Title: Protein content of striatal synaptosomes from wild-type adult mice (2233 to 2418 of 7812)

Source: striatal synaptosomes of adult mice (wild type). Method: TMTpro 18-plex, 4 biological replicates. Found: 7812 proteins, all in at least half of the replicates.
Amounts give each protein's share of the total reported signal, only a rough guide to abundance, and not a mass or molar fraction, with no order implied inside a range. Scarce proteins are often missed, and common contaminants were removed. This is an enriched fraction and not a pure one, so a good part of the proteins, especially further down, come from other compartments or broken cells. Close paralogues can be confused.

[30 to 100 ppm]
2310061I04Rik (Uncharacterized protein) [Q3UM69]; 4933427I04Rik (Uncharacterized protein) [Q3V053]; Abca13 (ATP-binding cassette sub-family A member 13) [Q5SSE9]: usual location: cytoplasmic vesicle membrane; Abhd11 (sn-1-specific diacylglycerol lipase ABHD11) [Q8K4F5]: usual location: mitochondrion; Acap2 (Arf-GAP with coiled-coil, ANK repeat and PH domain-containing protein 2) [A0A338P6P6]; Aco1 (Cytoplasmic aconitate hydratase) [P28271]: usual location: cytoplasm and cytosol; Actr10 (Actin-related protein 10) [Q9QZB7]: usual location: cytoplasm and cytoskeleton; Adcy7 (Adenylate cyclase type 7) [P51829]: usual location: membrane; Agl (4-alpha-glucanotransferase) [F8VPN4]; Aimp1 (Aminoacyl tRNA synthase complex-interacting multifunctional protein 1) [P31230]: usual location: nucleus and cytoplasm; Aip (AH receptor-interacting protein) [O08915]: usual location: cytoplasm; Ap3b1 (AP-3 complex subunit beta-1) [Q9Z1T1]: usual location: cytoplasmic vesicle and clathrin-coated vesicle membrane; Apmap (Adipocyte plasma membrane-associated protein) [Q9D7N9]: usual location: membrane.
Arhgap26 (Rho GTPase-activating protein 26) [Q6ZQ82]: usual location: cell junction and focal adhesion; Arhgap39 (Rho GTPase-activating protein 39) [P59281]: usual location: nucleus; Arhgef12 (Rho guanine nucleotide exchange factor 12) [Q8R4H2]: usual location: cytoplasm and membrane; Arpp19 (cAMP-regulated phosphoprotein 19) [P56212]: usual location: cytoplasm; Atg3 (Ubiquitin-like-conjugating enzyme ATG3) [Q9CPX6]: usual location: cytoplasm; Bcas3 (Breast carcinoma-amplified sequence 3 homolog) [B1AR74]; Bmp2k (BMP-2-inducible protein kinase) [Q91Z96]: usual location: nucleus; Cacna1b (Voltage-dependent N-type calcium channel subunit alpha) [A2AIR7]; Calcoco1 (Calcium-binding and coiled-coil domain-containing protein 1) [Q8CGU1]: usual location: cytoplasm and nucleus; Camsap3 (Calmodulin-regulated spectrin-associated protein 3) [Q80VC9]: usual location: cytoplasm and cytoskeleton; Capn5 (Calpain-5) [O08688]; Cars1 (Cysteine--tRNA ligase, cytoplasmic) [Q9ER72]: usual location: cytoplasm; Ccdc136 (Coiled-coil domain-containing protein 136) [E9QP94].
Ccdc149 (Coiled-coil domain-containing 149) [F6V035]; Cdk17 (Cyclin-dependent kinase 17) [Q8K0D0]; Cep170 (Centrosomal protein of 170 kDa) [Q6A065]: usual location: cytoplasm and cytoskeleton; Cep170b (Centrosomal protein of 170 kDa protein B) [Q80U49]: usual location: cytoplasm and cytoskeleton; Chl1 (Neural cell adhesion molecule L1-like protein) [P70232]: usual location: cell membrane and secreted; Chmp1b1 (Charged multivesicular body protein 1B1) [Q99LU0]: usual location: cytoplasm and cytosol; Chmp1b2 (Charged multivesicular body protein 1B2) [Q9CQD4]: usual location: cytoplasm and cytosol; Chmp6 (Charged multivesicular body protein 6) [P0C0A3]: usual location: endomembrane system and endosome membrane; Ciapin1 (Anamorsin) [Q8WTY4]: usual location: cytoplasm and nucleus; Ciita (MHC class II transactivator) [P79621]: usual location: nucleus and pml body; Cisd2 (CDGSH iron-sulfur domain-containing protein 2) [Q9CQB5]: usual location: endoplasmic reticulum and mitochondrion; Cldn10 (Claudin-10) [Q9Z0S6]: usual location: cell junction and tight junction; Clip1 (CAP-Gly domain-containing linker protein 1) [D3Z2Z1].
Clpb (Mitochondrial disaggregase) [Q60649]: usual location: mitochondrion; Copa (Coatomer subunit alpha) [Q8CIE6]: usual location: cytoplasm and Golgi; Cpt1a (Carnitine O-palmitoyltransferase 1, liver isoform) [P97742]: usual location: mitochondrion; Cxno (Connexin o) [A0A654IDS7]; Cygb (Cytoglobin) [Q9CX80]: usual location: cytoplasm and nucleus; Daam1 (Disheveled-associated activator of morphogenesis 1) [Q8BPM0]: usual location: cytoplasm and cytoskeleton; Dapk3 (Death-associated protein kinase 3) [O54784]: usual location: nucleus and pml body; Ddx19a (ATP-dependent RNA helicase DDX19A) [Q61655]: usual location: cytoplasm and nucleus; Dnajc13 (DnaJ heat shock protein family (Hsp40) member C13) [D4AFX7]; Eci2 (Enoyl-CoA delta isomerase 2) [Q9WUR2]: usual location: mitochondrion and peroxisome; Eif2s1 (Eukaryotic translation initiation factor 2 subunit 1) [Q6ZWX6]: usual location: cytoplasm and stress granule; Eif2s2 (Eukaryotic translation initiation factor 2 subunit 2) [Q99L45]: usual location: cytoplasm and cytosol; Eif3m (Eukaryotic translation initiation factor 3 subunit M) [Q99JX4]: usual location: cytoplasm.
Eif4g3 (Eukaryotic translation initiation factor 4 gamma 3) [A0A0N4SVL0]; Eif5 (Eukaryotic translation initiation factor 5) [P59325]: usual location: cytoplasm; Emc7 (Endoplasmic reticulum membrane protein complex subunit 7) [Q9EP72]: usual location: endoplasmic reticulum; Ero1a (ERO1-like protein alpha) [Q8R180]: usual location: endoplasmic reticulum and Golgi; Ethe1 (Persulfide dioxygenase ETHE1, mitochondrial) [Q9DCM0]: usual location: cytoplasm and nucleus; Exoc1 (Exocyst complex component 1) [Q6P1Y9]; Exoc4 (Exocyst complex component 4) [O35382]: usual location: midbody and midbody ring; F3 (Tissue factor) [P20352]: usual location: membrane; Fam171b (Protein FAM171B) [Q14CH0]: usual location: cytoplasmic granule and membrane; Fkbp1a (Peptidyl-prolyl cis-trans isomerase FKBP1A) [P26883]: usual location: cytoplasm and cytosol; Fmn2 (Formin-2) [Q9JL04]: usual location: cytoplasm and cytoskeleton; Frrs1l (DOMON domain-containing protein FRRS1L) [B1AXV0]: usual location: cell membrane and synapse; Gm45208 (PRA1 family protein) [A0A140LJ36].
Gm6133 (60S ribosomal protein L17) [B2RY53]; Gng13 (Guanine nucleotide-binding protein G(I)/G(S)/G(O) subunit gamma-13) [Q9JMF3]: usual location: cell membrane; Gnl1 (Guanine nucleotide-binding protein-like 1) [P36916]; Gpc1 (Glypican-1) [Q9QZF2]: usual location: cell membrane and endosome; Grin2c (Glutamate receptor ionotropic, NMDA 2C) [Q01098]: usual location: cell membrane and postsynaptic cell membrane; Gsdmc [Gsdmc_K320N]; Gsk3a (Glycogen synthase kinase-3 alpha) [Q2NL51]; H1-2 (Histone H1.2) [P15864]: usual location: nucleus and chromosome; H1-5 (Histone H1.5) [P43276]: usual location: nucleus and chromosome; H2ac20 (Histone H2A type 2-C) [Q64523]: usual location: nucleus and chromosome; H2aj (Histone H2A.J) [Q8R1M2]: usual location: nucleus and chromosome; Hars2 (Histidine--tRNA ligase, mitochondrial) [Q99KK9]: usual location: mitochondrion; Hcn1 (Potassium/sodium hyperpolarization-activated cyclic nucleotide-gated channel 1) [O88704]: usual location: cell membrane.
Hdac6 (Protein deacetylase HDAC6) [Q9Z2V5]: usual location: cytoplasm and cytoskeleton; Hdhd3 (Haloacid dehalogenase-like hydrolase domain-containing protein 3) [Q9CYW4]; Hectd4 (HECT domain E3 ubiquitin protein ligase 4) [E9Q2E4]; Hmgcll1 (3-hydroxy-3-methylglutaryl-CoA lyase, cytoplasmic) [Q8JZS7]: usual location: cytoplasm and cytosol; Hnrnpa1 (Heterogeneous nuclear ribonucleoprotein A1) [P49312]: usual location: nucleus and cytoplasm; Hnrnpc (Heterogeneous nuclear ribonucleoproteins C1/C2) [Q9Z204]: usual location: nucleus; Hsd17b10 (3-hydroxyacyl-CoA dehydrogenase type-2) [A2AFQ2]; Itm2c (Integral membrane protein 2C) [Q91VK4]: usual location: lysosome and cell membrane; Klc4 (Kinesin light chain 4) [Q9DBS5]: usual location: cytoplasm and cytoskeleton; Kpna3 (Importin subunit alpha-4) [O35344]: usual location: cytoplasm and nucleus; Kpna4 (Importin subunit alpha-3) [O35343]: usual location: cytoplasm and nucleus; Lamp1 (Lysosome-associated membrane glycoprotein 1) [P11438]: usual location: lysosome and endosome membrane; Maco1 (Macoilin) [Q7TQE6]: usual location: rough endoplasmic reticulum membrane and nucleus.
Manf (Mesencephalic astrocyte-derived neurotrophic factor) [Q9CXI5]: usual location: secreted and endoplasmic reticulum; Mbnl1 (Muscleblind-like protein 1) [Q9JKP5]: usual location: nucleus and cytoplasm; Mesd (LRP chaperone MESD) [Q9ERE7]: usual location: endoplasmic reticulum; Mtor (Serine/threonine-protein kinase mTOR) [Q9JLN9]: usual location: lysosome and endoplasmic reticulum; Myh7 (Myosin-7) [Q91Z83]: usual location: cytoplasm and myofibril; Myl6b (Myosin light chain 6B) [Q8CI43]; Nadk2 (NAD kinase 2, mitochondrial) [Q8C5H8]: usual location: mitochondrion; Nde1 (Nuclear distribution protein nudE homolog 1) [Q9CZA6]: usual location: cytoplasm and cytoskeleton; Nfu1 (NFU1 iron-sulfur cluster scaffold homolog, mitochondrial) [Q9QZ23]: usual location: mitochondrion and cytoplasm; Nomo1 (BOS complex subunit NOMO1) [Q6GQT9]: usual location: endoplasmic reticulum; Nt5c (5'(3')-deoxyribonucleotidase, cytosolic type) [Q9JM14]: usual location: cytoplasm; Numbl (Numb-like protein) [O08919]: usual location: cytoplasm; Nutf2 (Nuclear transport factor 2) [P61971]: usual location: cytoplasm and cytosol.
Ofd1 (Centriole and centriolar satellite protein OFD1) [Q80Z25]: usual location: cytoplasm and cytoskeleton; Oga (Protein O-GlcNAcase) [Q9EQQ9]: usual location: cytoplasm and nucleus; Pa2g4 (Proliferation-associated protein 2G4) [P50580]: usual location: cytoplasm and nucleus; Paip1 (Polyadenylate-binding protein-interacting protein 1) [F6Y616]; Pakap (Paralemmin A kinase anchor protein) [F7AA26]; Pde8b (Phosphodiesterase) [E9Q8J6]; Pdp1 ([Pyruvate dehydrogenase [acetyl-transferring]]-phosphatase 1, mitochondrial) [Q3UV70]: usual location: mitochondrion; Pef1 (Peflin) [Q8BFY6]: usual location: cytoplasm and endoplasmic reticulum; Pfdn6 (Prefoldin subunit 6) [Q03958]; Pgam5 (Serine/threonine-protein phosphatase PGAM5, mitochondrial) [Q8BX10]: usual location: mitochondrion; Phf8-ps (Uncharacterized protein) [B9EKK1]; Plcl2 (Inactive phospholipase C-like protein 2) [Q8K394]: usual location: cytoplasm; Pnpt1 (Polyribonucleotide nucleotidyltransferase 1, mitochondrial) [Q8K1R3]: usual location: cytoplasm and mitochondrion.
Ppm1a (Protein phosphatase 1A) [P49443]: usual location: nucleus and cytoplasm; Ppm1h (Protein phosphatase 1H) [Q3UYC0]: usual location: nucleus and cytoplasm; Ppp1r21 (Protein phosphatase 1 regulatory subunit 21) [Q3TDD9]: usual location: early endosome; Prepl (Prolyl endopeptidase-like) [Q8C167]: usual location: cytoplasm and cytosol; Prxl2b (Prostamide/prostaglandin F synthase) [Q9DB60]: usual location: cytoplasm and cytosol; Psmd9 (26S proteasome non-ATPase regulatory subunit 9) [Q9CR00]; Ptn (Pleiotrophin) [P63089]: usual location: secreted; Pycr2 (Pyrroline-5-carboxylate reductase 2) [Q922Q4]: usual location: cytoplasm and mitochondrion; Pycr3 (Pyrroline-5-carboxylate reductase 3) [Q9DCC4]: usual location: cytoplasm; Qk (Quaking) [A0A3B2WCH2]; Qki (KH domain-containing RNA-binding protein QKI) [Q9QYS9]: usual location: cytoplasm and nucleus; Rabgap1l (Rab GTPase-activating protein 1-like) [A6H6A9]: usual location: early endosome and Golgi; Rapgef2 (Cyclic nucleotide ras GEF) [A0A0A6YWG7].
Rbmx (RNA-binding motif protein, X chromosome) [Q9WV02]: usual location: nucleus; Rbmxl1 (RNA binding motif protein, X-linked-like-1) [Q91VM5]: usual location: nucleus; Rdh14 (Retinol dehydrogenase 14) [Q9ERI6]; Rgs14 (Regulator of G-protein signaling 14) [P97492]: usual location: nucleus and pml body; Rmdn1 (Regulator of microtubule dynamics protein 1) [Q9DCV4]: usual location: cytoplasm and cytoskeleton; Rmnd1 (Required for meiotic nuclear division protein 1 homolog) [Q8CI78]: usual location: mitochondrion; Rpl18a (Large ribosomal subunit protein eL20) [P62717]: usual location: cytoplasm; Rpl27 (Large ribosomal subunit protein eL27) [P61358]: usual location: cytoplasm and cytosol; Rpl8 (Large ribosomal subunit protein uL2) [P62918]: usual location: cytoplasm; Rps14 (Small ribosomal subunit protein uS11) [P62264]: usual location: cytoplasm and nucleus; Rps26 (Small ribosomal subunit protein eS26) [P62855]: usual location: cytoplasm and cytosol; Rps28 (Small ribosomal subunit protein eS28) [P62858]: usual location: cytoplasm and cytosol; Rps6kc1 (Ribosomal protein S6 kinase delta-1) [Q8BLK9]: usual location: cytoplasm and membrane.
Rps8 (Small ribosomal subunit protein eS8) [P62242]: usual location: cytoplasm and membrane; Ruvbl1 (RuvB-like 1) [P60122]: usual location: nucleus and nucleoplasm; S100a13 (Protein S100-A13) [P97352]: usual location: cytoplasm and secreted; Scn11a (Sodium channel protein type 11 subunit alpha) [Q9R053]: usual location: cell membrane; Sema4a (Semaphorin-4A) [Q62178]: usual location: cell membrane; Serpina1a (Alpha-1-antitrypsin 1-1) [P07758]: usual location: secreted; Serpina1b (Alpha-1-antitrypsin 1-2) [P22599]: usual location: secreted; Serpina1d (Alpha-1-antitrypsin 1-4) [Q00897]: usual location: secreted; Serpina1e (Alpha-1-antitrypsin 1-5) [Q00898]: usual location: secreted; Sgtb (Small glutamine-rich tetratricopeptide repeat-containing protein beta) [Q8VD33]; Slc24a4 (Sodium/potassium/calcium exchanger 4) [Q8CGQ8]: usual location: cell membrane and cytoplasm; Slc25a42 (Mitochondrial coenzyme A transporter SLC25A42) [Q8R0Y8]: usual location: mitochondrion; Slc27a1 (Long-chain fatty acid transport protein 1) [Q60714]: usual location: cell membrane and mitochondrion.
Slc4a1 (Band 3 anion transport protein) [P04919]: usual location: cell membrane and basolateral cell membrane; Slc9a7 (Sodium/hydrogen exchanger 7) [Q8BLV3]: usual location: Golgi and recycling endosome membrane; Slit2 (Slit homolog 2 protein) [Q9R1B9]: usual location: secreted; Spag9 (C-Jun-amino-terminal kinase-interacting protein 4) [Q58A65]: usual location: cytoplasm and perinuclear region; Stk25 (Serine/threonine-protein kinase 25) [Q9Z2W1]: usual location: cytoplasm and Golgi; Stx16 (Syntaxin-16) [Q8BVI5]: usual location: Golgi; Suclg2 (Succinate--CoA ligase [GDP-forming] subunit beta, mitochondrial) [Q9Z2I8]: usual location: mitochondrion; Tacc1 (Transforming acidic coiled-coil-containing protein 1) [F8VQ95]; Tecpr1 (Tectonin beta-propeller repeat-containing protein 1) [Q80VP0]: usual location: cytoplasmic vesicle and autophagosome membrane; Tiprl (TIP41-like protein) [Q8BH58]: usual location: cytoplasm; Tjp1 (Tight junction protein ZO-1) [B9EHJ3]; Tm9sf4 (Transmembrane 9 superfamily member 4) [Q8BH24]: usual location: membrane and Golgi; Tmem126a (Transmembrane protein 126A) [Q9D8Y1]: usual location: mitochondrion.
Tmod3 (Tropomodulin-3) [Q9JHJ0]: usual location: cytoplasm and cytoskeleton; Tmx1 (Thioredoxin-related transmembrane protein 1) [Q8VBT0]: usual location: endoplasmic reticulum and mitochondrion; Tomm7 (Mitochondrial import receptor subunit TOM7 homolog) [Q9D173]: usual location: mitochondrion; Trappc9 (Trafficking protein particle complex subunit 9) [Q3U0M1]: usual location: Golgi and endoplasmic reticulum; Trnt1 (CCA tRNA nucleotidyltransferase 1, mitochondrial) [Q8K1J6]: usual location: mitochondrion and cytoplasm; Tsg101 (Tumor susceptibility gene 101 protein) [Q61187]: usual location: cytoplasm and early endosome membrane; Ttbk1 (Tau-tubulin kinase 1) [Q6PCN3]: usual location: cytoplasm; Ube2j1 (Ubiquitin-conjugating enzyme E2 J1) [Q9JJZ4]: usual location: endoplasmic reticulum; Ube2k (Ubiquitin-conjugating enzyme E2 K) [P61087]: usual location: cytoplasm; Uggt1 (UDP-glucose:glycoprotein glucosyltransferase 1) [Q6P5E4]: usual location: endoplasmic reticulum; Usp15 (Ubiquitin carboxyl-terminal hydrolase 15) [Q8R5H1]: usual location: cytoplasm and nucleus; Vwa8 (von Willebrand factor A domain-containing protein 8) [Q8CC88]: usual location: mitochondrion; Wdr48 (WD repeat-containing protein 48) [Q8BH57]: usual location: nucleus and cytoplasm.
Wnk1 (Serine/threonine-protein kinase WNK1) [P83741]: usual location: cytoplasm and nucleus; Wnk3 (Serine/threonine-protein kinase WNK3) [Q80XP9]: usual location: cytoplasm; Wwc2 (Protein WWC2) [Q6NXJ0]: usual location: cytoplasm and cytosol; Zfyve9 (Zinc finger FYVE domain-containing protein) [A2A8R0].